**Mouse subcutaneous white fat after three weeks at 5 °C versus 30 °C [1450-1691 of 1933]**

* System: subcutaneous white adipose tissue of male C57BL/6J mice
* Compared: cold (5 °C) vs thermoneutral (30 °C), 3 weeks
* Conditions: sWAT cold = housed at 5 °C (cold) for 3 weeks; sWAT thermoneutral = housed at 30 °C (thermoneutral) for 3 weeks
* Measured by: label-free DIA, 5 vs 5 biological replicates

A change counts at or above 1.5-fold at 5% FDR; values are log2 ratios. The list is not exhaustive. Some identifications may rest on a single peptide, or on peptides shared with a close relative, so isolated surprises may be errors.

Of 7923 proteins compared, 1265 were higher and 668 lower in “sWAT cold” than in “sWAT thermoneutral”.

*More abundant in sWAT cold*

| gene | protein | log2 ratio | replicates agreeing | q |
| --- | --- | --- | --- | --- |
| Pars2 | Probable proline--tRNA ligase, mitochondrial | +1.0 | 5/5 | 4e-06 |
| Mtfr1l | Mitochondrial fission regulator 1-like | +1.0 | 5/5 | 1e-06 |
| Gsdme | Gasdermin-E | +1.0 | 5/5 | 0.004 |
| Mix23 | Protein MIX23 | +1.0 | 5/5 | 1e-05 |
| Cend1 | Cell cycle exit and neuronal differentiation protein 1 | +1.0 | 5/5 | 3e-05 |
| Mfn2 | Mitofusin-2 | +1.0 | 5/5 | 9e-07 |
| Noct | Nocturnin | +1.0 | 5/5 | 0.001 |
| Lonp2 | Lon protease homolog 2, peroxisomal | +1.0 | 5/5 | 1e-05 |
| Msra | Mitochondrial peptide methionine sulfoxide reductase | +1.0 | 5/5 | 1e-06 |
| Echdc2 | Enoyl-CoA hydratase domain-containing protein 2, mitochondrial | +1.0 | 5/5 | 3e-06 |
| Synpo2l/Synpo2 | Synaptopodin 2-like protein | +1.0 | 4/4 | 0.04 |
| Rgs14 | Regulator of G-protein signaling 14 | +1.0 | 3/3 | 0.006 |
| Nsdhl | Sterol-4-alpha-carboxylate 3-dehydrogenase, decarboxylating | +1.0 | 5/5 | 9e-05 |
| Dmac2l | ATP synthase subunit s, mitochondrial | +1.0 | 5/5 | 2e-05 |
| Qrsl1 | Glutamyl-tRNA(Gln) amidotransferase subunit A, mitochondrial | +1.0 | 5/5 | 8e-06 |
| Atpsckmt | ATP synthase subunit C lysine N-methyltransferase | +1.0 | 5/5 | 0.004 |
| Acaa1b/Acaa1a | 3-ketoacyl-CoA thiolase B, peroxisomal | +1.0 | 5/5 | 1e-06 |
| Higd2a | HIG1 domain family member 2A | +1.0 | 5/5 | 0.0003 |
| Cyp2d10/Cyp2d26 | Cytochrome P450 2D10 | +1.0 | 5/5 | 0.006 |
| Chchd2 | Coiled-coil-helix-coiled-coil-helix domain-containing protein 2 | +1.0 | 5/5 | 0.0003 |
| Acad9 | Complex I assembly factor ACAD9, mitochondrial | +1.0 | 5/5 | 2e-05 |
| Bphl | Serine hydrolase BPHL | +1.0 | 5/5 | 8e-06 |
| Tomm40 | Mitochondrial import receptor subunit TOM40 homolog | +1.0 | 5/5 | 5e-07 |
| Gfer | FAD-linked sulfhydryl oxidase ALR | +1.0 | 5/5 | 2e-05 |
| Sfxn1 | Sideroflexin-1 | +1.0 | 5/5 | 3e-06 |
| Q9D9H8 | Mitochondrial protein C2orf69 homolog | +1.0 | 5/5 | 0.0002 |
| Hmgcl | Hydroxymethylglutaryl-CoA lyase, mitochondrial | +1.0 | 5/5 | 4e-07 |
| Stoml2 | Stomatin-like protein 2, mitochondrial | +1.0 | 5/5 | 2e-06 |
| Scgb2b20 | Secretoglobin family 2B member 20 | +1.0 | 5/5 | 0.02 |
| Mterf2 | Transcription termination factor 2, mitochondrial | +1.0 | 5/5 | 4e-06 |
| Armc1 | Armadillo repeat-containing protein 1 | +1.0 | 5/5 | 3e-06 |
| Aspa | Aspartoacylase | +1.0 | 5/5 | 8e-06 |
| Mrpl42 | Large ribosomal subunit protein mL42 | +1.0 | 5/5 | 0.008 |
| Hbb-y | Hemoglobin subunit epsilon-Y2 | +1.0 | 5/5 | 2e-05 |
| Egln1 | Egl nine homolog 1 | +1.0 | 5/5 | 1e-05 |
| Gon7 | EKC/KEOPS complex subunit GON7 | +1.0 | 5/5 | 8e-05 |
| Stom | Stomatin | +1.0 | 5/5 | 1e-05 |
| Tusc2 | Tumor suppressor candidate 2 | +1.0 | 5/5 | 0.002 |
| Etfbkmt | Electron transfer flavoprotein beta subunit lysine methyltransferase | +1.0 | 5/5 | 0.04 |
| St7 | Suppressor of tumorigenicity 7 protein | +1.0 | 4/4 | 0.0001 |
| Pex39 | Peroxisomal biogenesis factor 39 | +1.0 | 5/5 | 0.002 |
| Fam210b | Protein FAM210B, mitochondrial | +1.0 | 5/5 | 0.0006 |
| Ears2 | Nondiscriminating glutamyl-tRNA synthetase EARS2, mitochondrial | +1.0 | 5/5 | 4e-06 |
| Ptpmt1 | Phosphatidylglycerophosphatase and protein-tyrosine phosphatase 1 | +1.0 | 5/5 | 1e-05 |
| Supv3l1 | ATP-dependent RNA helicase SUPV3L1, mitochondrial | +1.0 | 5/5 | 4e-07 |
| Ddt | D-dopachrome decarboxylase | +1.0 | 5/5 | 2e-05 |
| Pctp | Phosphatidylcholine transfer protein | +1.0 | 5/5 | 0.0002 |
| Timm17b | Mitochondrial import inner membrane translocase subunit Tim17-B | +1.0 | 5/5 | 3e-06 |
| Nacc2 | Nucleus accumbens-associated protein 2 | +1.0 | 5/5 | 0.001 |
| Tmem223 | Transmembrane protein 223 | +1.0 | 5/5 | 0.001 |
| Tarbp2 | RISC-loading complex subunit TARBP2 | +1.0 | 5/5 | 0.0002 |
| Lpar6 | Lysophosphatidic acid receptor 6 | +1.0 | 5/5 | 0.0002 |
| Nubpl | Iron-sulfur cluster transfer protein NUBPL | +1.0 | 5/5 | 6e-05 |
| Cox11 | Cytochrome c oxidase assembly protein COX11, mitochondrial | +1.0 | 5/5 | 0.003 |
| Rbpms | RNA-binding protein with multiple splicing | +1.0 | 5/5 | 2e-05 |
| Daam2 | Disheveled-associated activator of morphogenesis 2 | +1.0 | 5/5 | 0.01 |
| Rexo2 | Oligoribonuclease, mitochondrial | +1.0 | 5/5 | 0.0002 |
| Sdr9c7 | Short-chain dehydrogenase/reductase family 9C member 7 | +1.0 | 5/5 | 8e-05 |
| Pnpla2 | Patatin-like phospholipase domain-containing protein 2 | +1.0 | 5/5 | 3e-06 |
| Pgk2/Pgk1 | Phosphoglycerate kinase 2 | +1.0 | 5/5 | 0.0009 |
| Slc25a17 | Peroxisomal membrane protein PMP34 | +1.0 | 5/5 | 2e-05 |
| Itprid2 | Protein ITPRID2 | +1.0 | 5/5 | 2e-05 |
| Cars2 | Probable cysteine--tRNA ligase, mitochondrial | +1.0 | 5/5 | 0.0002 |
| Pex11g | Peroxisomal membrane protein 11C | +1.0 | 5/5 | 8e-05 |
| Gtpbp3 | 5-taurinomethyluridine-[tRNA] synthase subunit GTPB3, mitochondrial | +1.0 | 5/5 | 0.0003 |
| Ptger3 | Prostaglandin E2 receptor EP3 subtype | +1.0 | 5/5 | 0.005 |
| Nrac | Nutritionally-regulated adipose and cardiac-enriched protein | +1.0 | 5/5 | 0.0002 |
| Tysnd1 | Peroxisomal leader peptide-processing protease | +1.0 | 5/5 | 3e-05 |
| Sdhaf4 | Succinate dehydrogenase assembly factor 4, mitochondrial | +1.0 | 5/5 | 0.04 |
| Sars2 | Serine--tRNA ligase, mitochondrial | +1.0 | 5/5 | 1e-06 |
| Afg2b | ATPase family gene 2 protein homolog B | +1.0 | 5/5 | 0.001 |
| Ca14 | Carbonic anhydrase 14 | +0.9 | 5/5 | 0.01 |
| Macrod1 | ADP-ribose glycohydrolase MACROD1 | +0.9 | 5/5 | 0.002 |
| Prorp | Mitochondrial ribonuclease P catalytic subunit | +0.9 | 5/5 | 3e-05 |
| Emcn | Endomucin | +0.9 | 5/5 | 3e-05 |
| Acsl6 | Long-chain-fatty-acid--CoA ligase 6 | +0.9 | 5/5 | 0.002 |
| Dhrs7b | Dehydrogenase/reductase SDR family member 7B | +0.9 | 5/5 | 0.0002 |
| Klhl22 | Kelch-like protein 22 | +0.9 | 5/5 | 0.0001 |
| Lyrm4 | LYR motif-containing protein 4 | +0.9 | 5/5 | 6e-06 |
| Hsd17b4 | Peroxisomal multifunctional enzyme type 2 | +0.9 | 5/5 | 2e-05 |
| Hbb-bh1 | Hemoglobin subunit beta-H1 | +0.9 | 5/5 | 2e-05 |
| Vldlr | Very low-density lipoprotein receptor | +0.9 | 5/5 | 2e-05 |
| Gys1 | Glycogen [starch] synthase, muscle | +0.9 | 5/5 | 0.0002 |
| Pex19 | Peroxisomal biogenesis factor 19 | +0.9 | 5/5 | 0.0003 |
| Nfs1 | Cysteine desulfurase | +0.9 | 5/5 | 1e-06 |
| Pgls | 6-phosphogluconolactonase | +0.9 | 5/5 | 8e-06 |
| Hba | Hemoglobin subunit alpha | +0.9 | 5/5 | 5e-06 |
| Dnlz | DNL-type zinc finger protein | +0.9 | 5/5 | 9e-06 |
| Prdm6 | Putative histone-lysine N-methyltransferase PRDM6 | +0.9 | 5/5 | 3e-05 |
| Tomm70 | Mitochondrial import receptor subunit TOM70 | +0.9 | 5/5 | 2e-06 |
| Mief1 | Mitochondrial dynamics protein MID51 | +0.9 | 5/5 | 0.0002 |
| Taldo1 | Transaldolase | +0.9 | 5/5 | 8e-06 |
| Oxsm | 3-oxoacyl-[acyl-carrier-protein] synthase, mitochondrial | +0.9 | 5/5 | 2e-06 |
| Rbpms2/Rbpms | RNA-binding protein with multiple splicing 2 | +0.9 | 5/5 | 1e-05 |
| Coq8b | Atypical kinase COQ8B, mitochondrial | +0.9 | 5/5 | 3e-05 |
| Pecr | Peroxisomal trans-2-enoyl-CoA reductase | +0.9 | 5/5 | 0.0002 |
| Ciao2a | Cytosolic iron-sulfur assembly component 2A | +0.9 | 5/5 | 2e-05 |
| Smim8 | Small integral membrane protein 8 | +0.9 | 5/5 | 4e-05 |
| Tomm22 | Mitochondrial import receptor subunit TOM22 homolog | +0.9 | 5/5 | 1e-06 |
| Pex10 | Peroxisome biogenesis factor 10 | +0.9 | 5/5 | 0.004 |
| Ptgr2 | Prostaglandin reductase 2 | +0.9 | 5/5 | 3e-05 |
| Ctsd | Cathepsin D | +0.9 | 5/5 | 6e-05 |
| Vdac2 | Non-selective voltage-gated ion channel VDAC2 | +0.9 | 5/5 | 6e-07 |
| Acbd6 | Acyl-CoA-binding domain-containing protein 6 | +0.9 | 5/5 | 2e-05 |
| Mocs1 | Molybdenum cofactor biosynthesis protein 1 | +0.9 | 5/5 | 0.0001 |
| Elovl5 | Very long chain fatty acid elongase 5 | +0.9 | 5/5 | 0.0002 |
| Wdr74 | WD repeat-containing protein 74 | +0.9 | 5/5 | 0.01 |
| Cyp27a1 | Sterol 26-hydroxylase, mitochondrial | +0.9 | 5/5 | 0.0002 |
| Slc35a1 | CMP-sialic acid transporter | +0.9 | 2/2 | 0.01 |
| Wars2 | Tryptophan--tRNA ligase, mitochondrial | +0.9 | 5/5 | 1e-06 |
| Pck2/Pck1 | Phosphoenolpyruvate carboxykinase [GTP], mitochondrial | +0.9 | 5/5 | 4e-05 |
| Atp5mf | ATP synthase F(0) complex subunit f, mitochondrial | +0.9 | 5/5 | 0.0001 |
| Mccc1 | Methylcrotonoyl-CoA carboxylase subunit alpha, mitochondrial | +0.9 | 5/5 | 5e-06 |
| Mycbp | c-Myc-binding protein | +0.9 | 5/5 | 0.0003 |
| Tars2 | Threonine--tRNA ligase, mitochondrial | +0.9 | 5/5 | 3e-06 |
| Pcbd2 | Pterin-4-alpha-carbinolamine dehydratase 2 | +0.9 | 5/5 | 0.0002 |
| Tlcd1 | TLC domain-containing protein 1 | +0.9 | 5/5 | 7e-05 |
| Dnajc19 | Mitochondrial import inner membrane translocase subunit TIM14 | +0.9 | 5/5 | 4e-05 |
| Pnpt1 | Polyribonucleotide nucleotidyltransferase 1, mitochondrial | +0.9 | 5/5 | 3e-06 |
| Mblac2 | Acyl-coenzyme A thioesterase MBLAC2 | +0.9 | 5/5 | 2e-05 |
| Cyb5r3 | NADH-cytochrome b5 reductase 3 | +0.9 | 5/5 | 2e-05 |
| Tfam | Transcription factor A, mitochondrial | +0.9 | 5/5 | 6e-05 |
| Sepsecs | O-phosphoseryl-tRNA(Sec) selenium transferase | +0.9 | 5/5 | 2e-06 |
| Sc5d | Lathosterol oxidase | +0.9 | 5/5 | 0.005 |
| Tmx2 | Thioredoxin-related transmembrane protein 2 | +0.9 | 5/5 | 1e-06 |
| Emc7 | Endoplasmic reticulum membrane protein complex subunit 7 | +0.9 | 5/5 | 0.0001 |
| Slc25a3 | Solute carrier family 25 member 3 | +0.9 | 5/5 | 1e-05 |
| Tgoln1 | Trans-Golgi network integral membrane protein 1 | +0.9 | 5/5 | 0.0002 |
| Q5EBG8 | Uncharacterized protein C1orf50 homolog | +0.9 | 5/5 | 0.0002 |
| Dynlt2 | Dynein light chain Tctex-type protein 2 | +0.9 | 2/2 | 0.04 |
| Keg1 | Glycine N-acyltransferase-like protein Keg1 | +0.9 | 3/3 | 0.01 |
| Rtn4 | Reticulon-4 | +0.9 | 5/5 | 0.0002 |
| Bcat2 | Branched-chain-amino-acid aminotransferase, mitochondrial | +0.9 | 5/5 | 0.0003 |
| Nmt2 | Glycylpeptide N-tetradecanoyltransferase 2 | +0.9 | 5/5 | 8e-06 |
| Lpcat3 | Lysophospholipid acyltransferase 5 | +0.9 | 5/5 | 3e-05 |
| Itpr2 | Inositol 1,4,5-trisphosphate-gated calcium channel ITPR2 | +0.9 | 5/5 | 8e-05 |
| Pnpla6 | Patatin-like phospholipase domain-containing protein 6 | +0.9 | 5/5 | 4e-05 |
| Cyb5r2 | NADH-cytochrome b5 reductase 2 | +0.9 | 5/5 | 0.0001 |
| Abhd10 | Palmitoyl-protein thioesterase ABHD10, mitochondrial | +0.9 | 5/5 | 2e-06 |
| Naa25 | N-alpha-acetyltransferase 25, NatB auxiliary subunit | +0.9 | 5/5 | 1e-05 |
| Gpat4 | Glycerol-3-phosphate acyltransferase 4 | +0.9 | 5/5 | 9e-07 |
| Cpm | Carboxypeptidase M | +0.9 | 5/5 | 0.0001 |
| Cdh11 | Cadherin-11 | +0.9 | 5/5 | 0.01 |
| Hsd17b7 | 3-keto-steroid reductase/17-beta-hydroxysteroid dehydrogenase 7 | +0.9 | 5/5 | 2e-05 |
| Cox14 | Cytochrome c oxidase assembly protein COX14 | +0.9 | 5/5 | 3e-05 |
| Abca7 | ATP-binding cassette sub-family A member 7 | +0.9 | 5/5 | 0.001 |
| Plod2 | Procollagen-lysine,2-oxoglutarate 5-dioxygenase 2 | +0.9 | 4/4 | 0.03 |
| Maco1 | Macoilin | +0.9 | 5/5 | 0.0007 |
| Adissp | Adipose-secreted signaling protein | +0.9 | 5/5 | 0.0009 |
| Pxmp4 | Peroxisomal membrane protein 4 | +0.9 | 5/5 | 0.001 |
| Aifm2 | Ferroptosis suppressor protein 1 | +0.9 | 5/5 | 4e-05 |
| Cpeb3/Cpeb2 | Cytoplasmic polyadenylation element-binding protein 3 | +0.9 | 5/5 | 0.0006 |
| Gnpat | Dihydroxyacetone phosphate acyltransferase | +0.9 | 5/5 | 4e-05 |
| Cebpb | CCAAT/enhancer-binding protein beta | +0.9 | 5/5 | 5e-05 |
| Agpat1 | 1-acyl-sn-glycerol-3-phosphate acyltransferase alpha | +0.9 | 5/5 | 1e-06 |
| Rhot1 | Mitochondrial Rho GTPase 1 | +0.9 | 5/5 | 5e-07 |
| Meis1 | Homeobox protein Meis1 | +0.9 | 3/3 | 0.02 |
| Alkbh3 | Alpha-ketoglutarate-dependent dioxygenase alkB homolog 3 | +0.9 | 5/5 | 4e-05 |
| Ndrg3 | Protein NDRG3 | +0.9 | 5/5 | 1e-05 |
| Mrm2 | rRNA methyltransferase 2, mitochondrial | +0.9 | 5/5 | 0.02 |
| Dars2 | Aspartate--tRNA ligase, mitochondrial | +0.9 | 5/5 | 6e-05 |
| Cryzl2 | Quinone oxidoreductase-like protein 2 | +0.9 | 5/5 | 5e-05 |
| Ybx1/Ybx3/Ybx2 | Y-box-binding protein 1 | +0.8 | 5/5 | 0.009 |
| Slc36a2 | Proton-coupled amino acid transporter 2 | +0.8 | 5/5 | 3e-06 |
| Vma12 | Vacuolar ATPase assembly protein VMA12 | +0.8 | 5/5 | 0.02 |
| Kdr | Vascular endothelial growth factor receptor 2 | +0.8 | 5/5 | 0.0004 |
| Tomm6 | Mitochondrial import receptor subunit TOM6 homolog | +0.8 | 5/5 | 7e-05 |
| Htatip2 | Protein HTATIP2 | +0.8 | 5/5 | 0.0001 |
| Aasdhppt | L-aminoadipate-semialdehyde dehydrogenase-phosphopantetheinyl transferase | +0.8 | 5/5 | 2e-05 |
| C2cd2l | Phospholipid transfer protein C2CD2L | +0.8 | 5/5 | 0.003 |
| Ldhc/Ldha/Ldhb | L-lactate dehydrogenase C chain | +0.8 | 5/5 | 0.0008 |
| Serbp1 | SERPINE1 mRNA-binding protein 1 | +0.8 | 5/5 | 0.01 |
| Pclo | Protein piccolo | +0.8 | 5/5 | 0.02 |
| Mdh1 | Malate dehydrogenase, cytoplasmic | +0.8 | 5/5 | 3e-06 |
| Pald1 | Paladin | +0.8 | 5/5 | 7e-07 |
| Abhd3 | Phospholipase ABHD3 | +0.8 | 5/5 | 0.001 |
| Ogfod2 | 2-oxoglutarate and iron-dependent oxygenase domain-containing protein 2 | +0.8 | 5/5 | 0.0009 |
| Dhcr24 | Delta(24)-sterol reductase | +0.8 | 5/5 | 0.004 |
| Exo1 | Exonuclease 1 | +0.8 | 5/5 | 0.005 |
| Slc25a16 | Solute carrier family 25 member 16 | +0.8 | 5/5 | 0.001 |
| Cgrrf1 | Cell growth regulator with RING finger domain protein 1 | +0.8 | 5/5 | 0.05 |
| Gnao1 | Guanine nucleotide-binding protein G(o) subunit alpha | +0.8 | 5/5 | 0.0001 |
| Mtarc2 | Mitochondrial amidoxime reducing component 2 | +0.8 | 5/5 | 2e-05 |
| Naa20 | N-alpha-acetyltransferase 20 | +0.8 | 5/5 | 3e-05 |
| Yme1l1 | ATP-dependent zinc metalloprotease YME1L1 | +0.8 | 5/5 | 0.0003 |
| Lactb | Serine beta-lactamase-like protein LACTB, mitochondrial | +0.8 | 5/5 | 2e-06 |
| Gsta4/Gsta3 | Glutathione S-transferase A4 | +0.8 | 5/5 | 0.0008 |
| Herpud2 | Homocysteine-responsive endoplasmic reticulum-resident ubiquitin-like domain member 2 protein | +0.8 | 5/5 | 0.002 |
| Chkb | Choline/ethanolamine kinase | +0.8 | 5/5 | 2e-06 |
| Mccc2 | Methylcrotonoyl-CoA carboxylase beta chain, mitochondrial | +0.8 | 5/5 | 5e-06 |
| Yod1 | Ubiquitin thioesterase OTU1 | +0.8 | 5/5 | 0.0004 |
| Hsd17b10 | 3-hydroxyacyl-CoA dehydrogenase type-2 | +0.8 | 5/5 | 9e-06 |
| Hars2 | Histidine--tRNA ligase, mitochondrial | +0.8 | 5/5 | 9e-06 |
| Cryz | Quinone oxidoreductase | +0.8 | 5/5 | 0.0002 |
| Dhx32 | Putative pre-mRNA-splicing factor ATP-dependent RNA helicase DHX32 | +0.8 | 5/5 | 5e-05 |
| Mff | Mitochondrial fission factor | +0.8 | 5/5 | 2e-05 |
| Malsu1 | Mitochondrial assembly of ribosomal large subunit protein 1 | +0.8 | 5/5 | 0.03 |
| Acox1 | Peroxisomal acyl-coenzyme A oxidase 1 | +0.8 | 5/5 | 4e-05 |
| Itpk1 | Inositol-tetrakisphosphate 1-kinase | +0.8 | 5/5 | 2e-05 |
| Adhfe1 | Hydroxyacid-oxoacid transhydrogenase, mitochondrial | +0.8 | 5/5 | 3e-05 |
| Ushbp1 | Harmonin-binding protein USHBP1 | +0.8 | 5/5 | 0.0006 |
| Dpyd | Dihydropyrimidine dehydrogenase [NADP(+)] | +0.8 | 5/5 | 3e-05 |
| Tmem38b | Trimeric intracellular cation channel type B | +0.8 | 5/5 | 0.002 |
| Airim | AFG2-interacting ribosome maturation factor | +0.8 | 5/5 | 7e-05 |
| Pgs1 | CDP-diacylglycerol--glycerol-3-phosphate 3-phosphatidyltransferase, mitochondrial | +0.8 | 5/5 | 7e-05 |
| Nmt1 | Glycylpeptide N-tetradecanoyltransferase 1 | +0.8 | 5/5 | 1e-05 |
| Gcdh | Glutaryl-CoA dehydrogenase, mitochondrial | +0.8 | 5/5 | 4e-05 |
| Ybx3 | Y-box-binding protein 3 | +0.8 | 5/5 | 0.02 |
| Mlxipl | Carbohydrate-responsive element-binding protein | +0.8 | 5/5 | 0.0006 |
| Vdac3 | Non-selective voltage-gated ion channel VDAC3 | +0.8 | 5/5 | 9e-06 |
| Cidec | Lipid transferase CIDEC | +0.8 | 5/5 | 0.009 |
| Gpr108 | Protein GPR108 | +0.8 | 5/5 | 0.002 |
| Tppp | Tubulin polymerization-promoting protein | +0.8 | 5/5 | 0.0002 |
| Rbm47 | RNA-binding protein 47 | +0.8 | 5/5 | 3e-05 |
| Mcur1 | Mitochondrial calcium uniporter regulator 1 | +0.8 | 5/5 | 1e-05 |
| Chst10 | Carbohydrate sulfotransferase 10 | +0.8 | 4/4 | 0.003 |
| Htra2 | Serine protease HTRA2, mitochondrial | +0.8 | 5/5 | 4e-06 |
| Uck1 | Uridine-cytidine kinase 1 | +0.8 | 5/5 | 4e-06 |
| Mfn1 | Mitofusin-1 | +0.8 | 5/5 | 0.0002 |
| Mtrf1 | Peptide chain release factor 1, mitochondrial | +0.8 | 5/5 | 0.009 |
| Mmgt1 | ER membrane protein complex subunit 5 | +0.8 | 5/5 | 7e-05 |
| Rdh14 | Retinol dehydrogenase 14 | +0.8 | 5/5 | 1e-06 |
| Mtatp8 | ATP synthase F(0) complex subunit 8 | +0.8 | 5/5 | 7e-05 |
| Pex3 | Peroxisomal biogenesis factor 3 | +0.8 | 5/5 | 0.0002 |
| Khdrbs3 | KH domain-containing, RNA-binding, signal transduction-associated protein 3 | +0.8 | 5/5 | 8e-05 |
| Slc30a9 | Proton-coupled zinc antiporter SLC30A9, mitochondrial | +0.8 | 5/5 | 1e-05 |
| Eif2b4 | Translation initiation factor eIF2B subunit delta | +0.8 | 5/5 | 4e-05 |
| Ccdc124 | Coiled-coil domain-containing protein 124 | +0.8 | 5/5 | 0.007 |
| Pdf | Peptide deformylase, mitochondrial | +0.8 | 5/5 | 0.002 |
| Scp2 | Sterol carrier protein 2 | +0.8 | 5/5 | 5e-05 |
| Acot8 | Acyl-coenzyme A thioesterase 8 | +0.8 | 5/5 | 0.0004 |
| Aacs | Acetoacetyl-CoA synthetase | +0.8 | 5/5 | 0.0002 |
| Memo1 | Protein MEMO1 | +0.8 | 5/5 | 5e-06 |
| Coq10b | Coenzyme Q-binding protein COQ10 homolog B, mitochondrial | +0.8 | 5/5 | 0.0008 |
| Atp5f1e | ATP synthase F(1) complex subunit epsilon, mitochondrial | +0.8 | 5/5 | 9e-05 |
| Tomm40l | Mitochondrial import receptor subunit TOM40B | +0.8 | 5/5 | 7e-05 |
| Decr2 | Peroxisomal 2,4-dienoyl-CoA reductase [(3E)-enoyl-CoA-producing] | +0.8 | 5/5 | 0.0002 |
| Farp2 | FERM, ARHGEF and pleckstrin domain-containing protein 2 | +0.8 | 4/4 | 0.01 |
| Ca2 | Carbonic anhydrase 2 | +0.8 | 5/5 | 0.0001 |
| Gpcpd1 | Glycerophosphocholine phosphodiesterase GPCPD1 | +0.8 | 5/5 | 0.001 |
| Tmem120b | Transmembrane protein 120B | +0.8 | 5/5 | 0.002 |
| Emc10 | ER membrane protein complex subunit 10 | +0.8 | 5/5 | 7e-05 |